Arf-GAP with coiled-coil, ANK repeat and PH domain-containing protein 1 (Acap1), Mus musculus

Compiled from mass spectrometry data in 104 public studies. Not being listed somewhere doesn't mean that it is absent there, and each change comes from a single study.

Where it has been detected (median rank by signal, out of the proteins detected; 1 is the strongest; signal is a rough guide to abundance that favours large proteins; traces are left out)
* naive CD4+ T cells [#620 of 3500 (4 studies, 280 to 980)]
* spleen B cells [#910 of 5900 (2 studies, 780 to 1000)]
* cytotoxic T cells [#980 of 6600 (5 studies, 890 to 1300)]
* activated CD4+ T cells [#830 of 4600 (2 studies, 580 to 1100)]
* Th2 cells [#1100 of 7200 (2 studies, 920 to 1200)]
* blood myeloid cells [#1000 of 6000 (1 study)]
* natural killer cells [#940 of 4600 (2 studies, 840 to 1000)]
* B cells [#1100 of 6000 (3 studies, 650 to 1100)]
* γδT17 cells [#1200 of 6100 (1 study)]
* Hoxb8-derived neutrophils [#940 of 3900 (1 study)]
* lung neutrophils [#1000 of 4000 (2 studies, 560 to 1500)]
* naive CD8+ T cells [#1100 of 4700 (2 studies, 850 to 1400)]
* CD8+ T cells [#1300 of 6500 (14 studies, middle half 1200 to 1800)]
* induced regulatory T cells [#1000 of 3800 (1 study)]
* activated B cells [#1500 of 7800 (2 studies, 740 to 2300)]
* T-cell blasts [#1100 of 4100 (1 study)]
* marginal zone B cells [#1200 of 4900 (1 study)]
* splenic marginal zone B cells [#1200 of 4900 (1 study)]
* CD4+ T cells [#1400 of 6100 (9 studies, middle half 1200 to 1600)]
* bone marrow neutrophils [#1200 of 4000 (3 studies, 580 to 1900)]
* T cells [#1500 of 6100 (3 studies, 1000 to 1600)]
* thymus [#1800 of 7800 (3 studies, 1300 to 2800)]
* Hoxb8 progenitor cells [#1500 of 4800 (1 study)]
* spleen T cells [#1300 of 3300 (1 study)]
* activated splenocytes [#1500 of 5000 (1 study)]
* lymph node T cells [#1900 of 7000 (1 study)]
* blood basophils [#1400 of 3700 (1 study)]
* preMegE bone marrow progenitors [#1500 of 4200 (1 study)]
* MutuDC cells [#1900 of 6400 (1 study)]
* pre-B cells [#1400 of 3100 (1 study)]
* Ba/F3 cells [#1800 of 4900 (3 studies, 1400 to 3000)]
* activated T cells [#1200 of 2300 (1 study)]
* Th17 cells [#1800 of 4600 (2 studies, 1200 to 2400)]
* leukemia stem cells [#2100 of 6100 (2 studies, 1900 to 2400)]
* splenic CD4+ T cells [#1100 of 1700 (1 study)]
* bone marrow-derived dendritic cells [#1600 of 3200 (1 study)]
* bone marrow pro/pre-B cells [#1800 of 4200 (1 study)]
* mast cells [#2300 of 6600 (1 study)]
* lineage-negative bone marrow cells [#1800 of 4000 (1 study)]
* hematopoietic progenitor cells [#2400 of 6600 (1 study)]
* E0771 cells [#2300 of 6000 (1 study)]
* preCFU-E bone marrow progenitors [#2000 of 4400 (1 study)]
* synovial fluid cells [#1700 of 3100 (1 study)]
* blood progenitor cells [#2900 of 8300 (1 study)]
* ML-1 cells [#2700 of 7000 (1 study)]
* spleen [#2700 of 6600 (9 studies, middle half 1900 to 3100)]
* Hoxb8-FL cells [#1700 of 2600 (1 study)]
* bone marrow [#3100 of 7600 (2 studies, 2500 to 3800)]
* AML cells [#2700 of 5600 (1 study)]
* peritoneal mast cells [#2800 of 4700 (1 study)]
* peritoneal exudate cells [#2800 of 4700 (1 study)]
* calvaria [#2900 of 4600 (1 study)]
* spinal cord macrophages [#4100 of 8400 (1 study)]
* forearm bone [#3600 of 6400 (1 study)]
* bone marrow-derived macrophages [#4000 of 7800 (1 study)]
* pluripotent stem cells [#4100 of 7000 (1 study)]
* pelvis [#4000 of 6100 (1 study)]
* femur [#4100 of 6200 (1 study)]
* splenic red pulp macrophages [#4400 of 6400 (1 study)]

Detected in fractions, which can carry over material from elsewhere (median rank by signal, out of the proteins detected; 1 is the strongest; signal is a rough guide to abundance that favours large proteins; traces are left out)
* T-cell blasts, T-cell immunological synaptosomes [#590 of 3300 (1 study)]
* bone marrow neutrophils, neutrophil extracellular traps [#900 of 4600 (1 study)]
* T-cell blasts, exosomes [#920 of 3500 (1 study)]
* bone marrow, cytoplasm [#1700 of 8000 (1 study)]

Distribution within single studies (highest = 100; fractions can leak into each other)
* spleen 100, thymus 97
* bone marrow 100, spleen 45

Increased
* day 4 neutrophils vs day 0 progenitors, control cells — neutrophils differentiated from mouse Hoxb8 cells for 4 days vs mouse Hoxb8 cell-derived progenitors, before differentiation — 2x (n=3)
* Kras G12D induction (doxycycline 24 h) vs uninduced — mouse iKras pancreatic ductal adenocarcinoma cells — 2.3x (n=2)
* 4 weeks vs 1 week of age — spleen of C57BL/6J mice — 4.1x (n=10)

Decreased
* LPS + IL-4 stimulation vs naive — primary B cells from mouse lymph nodes, activated in culture — 1.9x (n=3)
* activated vs naive — primary B cells from mouse lymph nodes — 2.2x (n=3)
* LPS and IL-4 (24 h) vs naive — CD19+ B cells sorted from lymph nodes of adult C57BL/6 mice — 1.6x (n=3)
* TLR9 ligand added vs none, in wild-type B cells stimulated with anti-IgM and anti-CD40 — splenic CD23+ B cells from mice, purified and stimulated in vitro — 1.3x (n=4)
* anti-CD40 + IL-4 (40 h) vs naive — B cells purified from lymph nodes of adult C57BL/6 mice — 2.8x (n=3)
* anti-IgM (40 h) vs naive — B cells purified from lymph nodes of adult C57BL/6 mice — 2x (n=3)
* anti-IgM + anti-CD40 (40 h) vs naive — B cells purified from lymph nodes of adult C57BL/6 mice — 2.4x (n=3)
* anti-IgM + anti-CD40 + IL-4 (40 h) vs naive — B cells purified from lymph nodes of adult C57BL/6 mice — 2.7x (n=3)
* anti-IgM + IL-4 (40 h) vs naive — B cells purified from lymph nodes of adult C57BL/6 mice — 2.7x (n=3)
* Compound 27 Elovl1 inhibitor (7 days) vs vehicle — membrane fraction of bone marrow cells from INR leukemic mice co-cultured with bone marrow endothelial cells — 2x (n=3)
* CD3/CD28 stimulation for 48 h vs not stimulated, Foxk1 knockout — CD8+ T cells from wild-type mice — 2.3x (n=4)
* 24 h activation with anti-CD3/CD28 vs resting, young mice — naive CD4+ T cells purified from spleens of mice — 1.9x (n=3)
* activated (CD11a-positive) vs control (CD11a-negative) CD4+ T cells, in P2rx7 knockout mice — flow-sorted splenic CD4+ T cells from Plasmodium chabaudi-infected mice at day 6 of infection — 1.6x (n=3)
* cold (5 °C) vs thermoneutral (30 °C), 3 weeks — subcutaneous white adipose tissue of male C57BL/6J mice — 1.6x (n=5)

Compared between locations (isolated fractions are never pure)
* pDC vs cDC1 — Mus musculus — 2x higher (n=4)
* pDC vs cDC2 — Mus musculus — 1.5x higher (n=4)
* preCFU-E vs preMegE, both wild type — Mus musculus — 1.7x lower (n=3)
* TIS vs parental cell lysate — Mus musculus T-cell blasts — 2.8x higher (n=3)
* TIS vs parental cell lysate — Mus musculus T-cell blasts — 1.7x higher (n=3)
* exosomes vs parental cell lysate — Mus musculus T-cell blasts — 1.8x higher (n=3)

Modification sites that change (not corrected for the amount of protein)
* T739 phosphorylation (Q8K2H4): quizartinib (24 h) vs untreated — mouse Ba/F3 cells expressing FLT3-ITD with the insertion in the juxtamembrane domain — 2.1x higher (n=4)